## CKAP5 Cytoskeleton-associated protein 5 in Homo sapiens [Q14008] (entries 1 to 250 of 1002)

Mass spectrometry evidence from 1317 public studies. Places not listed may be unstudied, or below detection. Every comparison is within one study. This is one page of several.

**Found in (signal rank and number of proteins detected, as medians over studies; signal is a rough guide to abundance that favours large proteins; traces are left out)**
iPSC-derived neuronal cells  #15 of 7600 (1 study)
RC-K8 cells  #25 of 7800 (1 study)
MDA-MB-231-LM2 cells  #32 of 5600 (1 study)
MCF7 and T47D cells  #44 of 7400 (1 study)
OCI-Ly1 cells  #51 of 7900 (1 study)
LM2 cells  #50 of 7400 (1 study)
iPSC-derived neural cells  #54 of 8300 (1 study)
JJN-3 cells  #56 of 8400 (1 study)
NALM-6 cells  #60 of 8100 (1 study)
SNU-C5 cells (Homo sapiens with Escherichia coli)  #68 of 9100 (1 study)
embryoid bodies  #66 of 7200 (1 study)
cerebellar white matter  #24 of 890 (1 study)
osteosarcoma cells  #68 of 7100 (1 study)
SNU-C5 cells  #76 of 8000 (1 study)
1BR3-hTERT cells  #77 of 7400 (1 study)
K029A cells  #74 of 6600 (1 study)
ovarian clear cell carcinoma cells  #75 of 6100 (1 study)
giant cell tumor of bone cells  #86 of 7000 (1 study)
A549 cells (Homo sapiens with Simian adenovirus Y25 with Severe acute respiratory syndrome coronavirus 2)  #84 of 6400 (1 study)
urothelial cells (Homo sapiens with BK polyomavirus)  #92 of 7500 (1 study)
urothelial cells  #96 of 7500 (1 study)
renal proximal tubular epithelial cells (Homo sapiens with BK polyomavirus)  #98 of 7500 (1 study)
MEL202 R625G-DEG cells  #100 of 7900 (1 study)
KBM-7 cells  #100 of 7500 (1 study)
renal proximal tubular epithelial cells  #100 of 7500 (1 study)
HLE-B3 cells  #85 of 4600 (1 study)
GSC456 glioblastoma stem cells  #110 of 7000 (1 study)
HFFF2 cells (Homo sapiens with Human betaherpesvirus 5)  #110 of 6800 (1 study)
NCI-H929 cells  #120 of 8500 (1 study)
HFFF-TERT fibroblasts (Homo sapiens with Human betaherpesvirus 5)  #110 of 7000 (2 studies, 85 to 140)
bladder cancer cell lines  #100 of 4900 (1 study)
fibroblasts (Homo sapiens with Murine respirovirus)  #120 of 7300 (1 study)
osteoblasts  #120 of 7100 (1 study)
A549-hACE2 cells (Homo sapiens with Severe acute respiratory syndrome coronavirus 2)  #120 of 6700 (1 study)
SNU-423 cells  #120 of 6600 (1 study)
A549-hACE2 cells  #120 of 6700 (1 study)
D283 Med cells  #150 of 9600 (1 study)
cancer cell lines  #130 of 6900 (2 studies, 48 to 210)
NCI-H1568 cells  #130 of 7200 (1 study)
cervical squamous cell carcinoma cells  #130 of 6300 (1 study)
fibroblasts (Homo sapiens with human cytomegalovirus)  #130 of 6600 (1 study)
MRC-5 cells (Homo sapiens with Simian adenovirus Y25 with Severe acute respiratory syndrome coronavirus 2)  #140 of 5900 (1 study)
stem cell-derived cerebral organoids  #140 of 5600 (1 study)
TEX cells  #150 of 6800 (1 study)
A673 cells  #150 of 5900 (2 studies, 28 to 270)
GP2d cells  #160 of 6200 (1 study)
T2 cells  #140 of 4700 (1 study)
iPSC-derived astrocytes (Homo sapiens with JC polyomavirus)  #180 of 7600 (1 study)
HFFF-TERT fibroblasts (Homo sapiens with Vaccinia virus)  #170 of 6900 (2 studies, 120 to 220)
HCCLM3 cells  #160 of 5800 (1 study)
pleura  #160 of 5500 (1 study)
fibroblasts (Homo sapiens with Human betaherpesvirus 5)  #180 of 6900 (1 study)
HFFF-TERT fibroblasts  #180 of 6900 (2 studies, 140 to 220)
ABC-1 cells  #130 of 3300 (1 study)
mesangial cells  #190 of 6800 (1 study)
TIG-3 cells  #190 of 6700 (1 study)
Hep3B2.1-7 cells  #190 of 6600 (1 study)
naive pluripotent stem cells  #170 of 4300 (1 study)
1321N1 cells  #280 of 11000 (1 study)
MOLT-4 cells  #200 of 5600 (2 studies, 150 to 250)
Patu-T cells  #150 of 2800 (1 study)
AC16 cells (Homo sapiens with Severe acute respiratory syndrome coronavirus 2)  #190 of 4400 (1 study)
HFFF-TERT fibroblasts (Homo sapiens with human cytomegalovirus)  #220 of 5800 (1 study)
HaCaT cells (Homo sapiens with Human alphaherpesvirus 1)  #220 of 5800 (1 study)
HFE145 cells  #140 of 2400 (1 study)
cortical organoids  #210 of 4900 (4 studies, 72 to 490)
mammary epithelial and breast cancer cell lines  #190 of 4300 (1 study)
COR-L24 cells  #280 of 8500 (1 study)
MDA-MB-468 cells  #230 of 5600 (5 studies, 26 to 1100)
Ewing sarcoma xenograft tumors (Homo sapiens with Mus musculus)  #230 of 5600 (1 study)
oocytes  #140 of 1900 (1 study)
293T cells (Homo sapiens with Severe acute respiratory syndrome coronavirus 2)  #280 of 7600 (1 study)
UM-UC-3 cells  #210 of 4100 (2 studies, 180 to 240)
MRC-5 cells  #220 of 4700 (2 studies, 140 to 310)
CHME3 cells  #200 of 3800 (1 study)
blood platelets  #170 of 2600 (4 studies, 69 to 330)
kidney tubular epithelial cells  #320 of 9200 (1 study)
Huh7 cells (Homo sapiens with SARS coronavirus)  #270 of 6500 (1 study)
HFFF2 cells  #280 of 6700 (1 study)
KMS-34 cells  #230 of 4700 (1 study)
KM12L4a cells  #260 of 5600 (1 study)
SK-N-SH cells (Homo sapiens with Severe acute respiratory syndrome coronavirus 2)  #240 of 4600 (1 study)
OKF6/TERT1 cells  #240 of 4100 (1 study)
A549 cells (Homo sapiens with Human adenovirus C serotype 5)  #280 of 5600 (1 study)
pluripotent stem cell-derived neurons  #240 of 4100 (1 study)
synovial membrane  #320 of 7000 (1 study)
U1 cells (Homo sapiens with Human immunodeficiency virus 1)  #310 of 6400 (1 study)
LNCaP AI cells  #320 of 6700 (1 study)
urothelial tumoroids  #240 of 3800 (1 study)
Caco-2 cells (Homo sapiens with Severe acute respiratory syndrome coronavirus 2)  #280 of 5100 (4 studies, 100 to 660)
iPSC-derived retinal pigment epithelium  #350 of 7600 (1 study)
LNCaP-abl cells  #180 of 1900 (1 study)
Panc 10.05 cells  #310 of 5500 (1 study)
tumor pericytes  #320 of 5600 (1 study)
BT-549 cells  #330 of 5900 (4 studies, 110 to 890)
iPS cells  #260 of 3400 (5 studies, 170 to 1100)
Burkitt lymphoma tumor  #310 of 4900 (1 study)
lymphoblastoid cells  #270 of 3600 (2 studies, 110 to 430)
premotor cortex  #280 of 3700 (1 study)
SCC13 cells  #300 of 4400 (1 study)
femoral artery  #280 of 3600 (1 study)
Hs 578T cells  #350 of 5600 (2 studies, 290 to 410)
retinal pigment epithelium  #400 of 7100 (1 study)
TT cells  #430 of 8100 (1 study)
differentiated neural progenitor cells  #370 of 5900 (1 study)
LS1034 cells  #440 of 7900 (1 study)
RS4;11 cells  #380 of 5800 (1 study)
Huh7 cells (Homo sapiens with Severe acute respiratory syndrome coronavirus 2)  #380 of 5900 (2 studies, 320 to 440)
THP-1 macrophages (Homo sapiens with Vaccinia virus)  #420 of 7200 (1 study)
SK-N-BE(2) cells (Homo sapiens with Human alphaherpesvirus 3)  #370 of 5600 (1 study)
SW1990 cells  #420 of 7000 (1 study)
GAMG cells  #420 of 7000 (2 studies, 350 to 500)
dermal microvascular endothelial cells  #420 of 6700 (2 studies, 100 to 730)
valve interstitial cells  #440 of 7600 (1 study)
triple-negative breast cancer cells  #250 of 2300 (1 study)
LS180 cells  #550 of 11000 (1 study)
KG-1 cells  #410 of 6000 (1 study)
293T cells  #390 of 5400 (2 studies, 280 to 500)
midbrain organoids  #360 of 4400 (2 studies, 220 to 490)
astrocytes (Homo sapiens with Human immunodeficiency virus 1 with Severe acute respiratory syndrome coronavirus 2)  #410 of 5600 (1 study)
SW480 and SW620 cells  #330 of 3700 (1 study)
UT-7 cells  #430 of 5900 (1 study)
endothelial cells  #380 of 4300 (1 study)
cultured cancer cells  #530 of 8300 (1 study)
BJ-5ta cells  #470 of 6400 (1 study)
hTERT RPE-1 cells  #500 of 7100 (3 studies, 81 to 1300)
A549-ACE2 cells  #440 of 5700 (3 studies, 80 to 1200)
prefrontal cortex  #420 of 5000 (2 studies, 260 to 580)
SEM cells  #540 of 8100 (1 study)
tumor  #470 of 6200 (1 study)
SiHa cells (Homo sapiens with Human papillomavirus type 16)  #370 of 3900 (1 study)
A549-ACE2 cells (Homo sapiens with Severe acute respiratory syndrome coronavirus 2)  #460 of 5700 (3 studies, 77 to 1200)
glioma stem cells  #510 of 7000 (3 studies, 500 to 780)
nasal mucosa  #380 of 4000 (1 study)
SU.86.86 cells  #540 of 7900 (1 study)
placenta barrier model  #510 of 7000 (1 study)
astrocytes (Homo sapiens with Severe acute respiratory syndrome coronavirus 2)  #460 of 5600 (1 study)
KM12 cells  #460 of 5500 (2 studies, 230 to 680)
platelets  #340 of 3100 (7 studies, 110 to 600)
SKM-1 cells  #480 of 6000 (1 study)
HUVEC-CS cells  #480 of 5900 (1 study)
low-grade serous ovarian carcinoma cell lines  #460 of 5500 (1 study)
ERα-CALUX cells  #430 of 4700 (1 study)
HFF-1 cells (Homo sapiens with Human betaherpesvirus 5)  #450 of 5100 (1 study)
urothelial tumor cells  #380 of 3700 (1 study)
SET-2 cells  #490 of 5900 (1 study)
Expi293F cells  #370 of 3400 (1 study)
prostate tumor orthograft (Homo sapiens with Mus musculus)  #350 of 3000 (1 study)
gastric cancer cell lines  #560 of 7500 (1 study)
HEL92.1.7 cells  #490 of 5800 (1 study)
low-grade serous ovarian cancer cells  #370 of 3400 (1 study)
NB1 cells  #590 of 8300 (2 studies, 51 to 1100)
Kasumi-1 cells  #440 of 4500 (3 studies, 410 to 620)
metastatic pancreatic ductal adenocarcinoma tumor  #550 of 7000 (1 study)
OECM-1 cells  #540 of 6700 (1 study)
NIH:OVCAR-3 cells  #480 of 4900 (1 study)
hippocampal graft (Homo sapiens with Mus musculus)  #600 of 7600 (1 study)
proximal tubular epithelial cells  #540 of 6400 (1 study)
A549 cells (Homo sapiens with Influenza B virus)  #500 of 5300 (1 study)
Huh7 cells (Homo sapiens with MERS coronavirus)  #570 of 6900 (1 study)
U2OS cells  #490 of 5000 (19 studies, middle half 230 to 1200)
mesenchymal stem cells  #550 of 6300 (3 studies, 210 to 1300)
MD55A3 cells  #610 of 7700 (1 study)
KG-1a cells  #540 of 6000 (1 study)
A549 cells (Homo sapiens with Influenza A virus)  #590 of 7100 (4 studies, 260 to 1400)
OCI-AML5 cells  #540 of 5900 (1 study)
lentoid bodies  #660 of 8700 (1 study)
SD-1 cells  #530 of 5700 (1 study)
C-28/I2 cells  #440 of 3800 (1 study)
A549 cells (Homo sapiens with Severe acute respiratory syndrome coronavirus 2)  #460 of 4100 (4 studies, 200 to 1500)
SKOV3-IP1 cells  #570 of 6300 (1 study)
testis  #450 of 3900 (2 studies, 86 to 810)
WM239A cells  #620 of 7200 (1 study)
A1847 cells  #490 of 4400 (1 study)
Flp-In T-REx 293 cells  #670 of 8300 (1 study)
ES-2 cells  #520 of 4800 (1 study)
peripheral blood mononuclear cells  #580 of 6100 (4 studies, 120 to 1700)
luminal progenitor cells  #570 of 5800 (1 study)
iPSC-derived cortical neurons  #550 of 5500 (2 studies, 120 to 990)
bone marrow mesenchymal stem cells  #560 of 5500 (2 studies, 94 to 1000)
A-498 cells  #550 of 5300 (2 studies, 210 to 890)
SF188 cells  #400 of 2800 (1 study)
Ewing sarcoma cells  #660 of 7300 (1 study)
OCI-AML3 cells  #520 of 4300 (3 studies, 420 to 1600)
iPSC-derived myoblasts  #600 of 5700 (1 study)
MM6 cells  #610 of 5900 (1 study)
iPSC-derived cardioids  #540 of 4600 (1 study)
SK-OV-3 cells  #530 of 4400 (4 studies, 320 to 770)
HK-2 cells (Homo sapiens with Severe acute respiratory syndrome coronavirus 2)  #530 of 4300 (1 study)
bone marrow stromal stem cells  #490 of 3700 (1 study)
KYSE-270 cells  #740 of 8300 (1 study)
foreskin fibroblasts  #580 of 5100 (2 studies, 100 to 1100)
A549 cells  #640 of 6200 (31 studies, middle half 360 to 1200)
U937 cells  #600 of 5400 (6 studies, 51 to 960)
NT2-D1 cells  #570 of 4800 (1 study)
ML-2 cells  #630 of 5800 (1 study)
BLM cells  #720 of 7700 (1 study)
H4 cells  #590 of 5100 (1 study)
MDA-MB-231 cells  #550 of 4300 (38 studies, middle half 290 to 1100)
SK-MEL-28 cells  #870 of 11000 (1 study)
PL-21 cells  #640 of 5700 (1 study)
NCI-H292 cells  #660 of 6000 (1 study)
EOL-1 cells  #650 of 5900 (1 study)
hippocampus  #550 of 4200 (3 studies, 480 to 1900)
SIG-M5 cells  #650 of 5800 (1 study)
SUM159PT cells  #640 of 5600 (6 studies, 50 to 1500)
JeKo-1 cells  #650 of 5500 (1 study)
U251 cells  #640 of 5400 (3 studies, 250 to 980)
MKN45 cells  #430 of 2400 (1 study)
induced pluripotent stem cells  #730 of 7000 (20 studies, middle half 490 to 870)
RT-112 cells  #440 of 2600 (1 study)
liver sinusoidal endothelial cells  #730 of 6800 (1 study)
meibomian gland carcinoma cells  #540 of 3800 (1 study)
HPNE cells  #620 of 4900 (1 study)
WPMY-1 cells  #490 of 3100 (1 study)
P12-ICHIKAWA cells  #510 of 3300 (1 study)
PLB-985 cells  #690 of 5900 (1 study)
KURAMOCHI cells  #640 of 5100 (1 study)
MAST109 cells  #840 of 8700 (1 study)
RKO cells  #650 of 5200 (9 studies, middle half 560 to 770)
glioblastoma tumor  #510 of 3100 (1 study)
iPSC-derived neurons  #740 of 6800 (6 studies, 430 to 1000)
HCT116 cells  #650 of 5100 (34 studies, middle half 450 to 1100)
embryonic stem cells  #760 of 7100 (6 studies, 98 to 1300)
HEK293T cells  #650 of 5100 (48 studies, middle half 340 to 1100)
Mono-Mac-6 cells  #710 of 6000 (1 study)
NCI-H660 cells  #890 of 9500 (1 study)
PEER cells  #540 of 3400 (1 study)
HBEC3-KT cells  #630 of 4600 (1 study)
pericytes  #750 of 6500 (1 study)
CD34+ hematopoietic stem/progenitor cells  #780 of 7000 (1 study)
iPSC-derived cardiac cells  #770 of 6800 (1 study)
ME-1 cells  #710 of 5800 (1 study)
cultured breast cell line  #790 of 6900 (1 study)
Calu-3 cells (Homo sapiens with Severe acute respiratory syndrome coronavirus 2)  #820 of 7400 (4 studies, 110 to 1800)
HPB-ALL cells  #540 of 3200 (1 study)
pericytes (Homo sapiens with Human immunodeficiency virus 1 with Severe acute respiratory syndrome coronavirus 2)  #770 of 6500 (1 study)
Calu-3 cells  #820 of 7400 (2 studies, 610 to 1000)
pancreatic neuroendocrine neoplasm  #800 of 7000 (1 study)
OVSAHO cells  #680 of 5000 (1 study)
SW620 cells  #680 of 5000 (6 studies, 380 to 1400)
T-ALL cells  #670 of 4800 (2 studies, 250 to 1100)
Caco-2 cells  #680 of 4900 (6 studies, 380 to 1500)
Mast97 cells  #910 of 8700 (1 study)
DKFZ-BT40 cells  #740 of 5600 (1 study)
A2780 cells  #840 of 7300 (3 studies, 540 to 1300)
MKL-1 cells (Homo sapiens with Merkel cell polyomavirus)  #620 of 3900 (1 study)
melanoma  #860 of 7400 (2 studies, 560 to 1200)
H9 embryonic stem cells  #670 of 4600 (1 study)
HAP1 cells  #840 of 7000 (12 studies, middle half 76 to 930)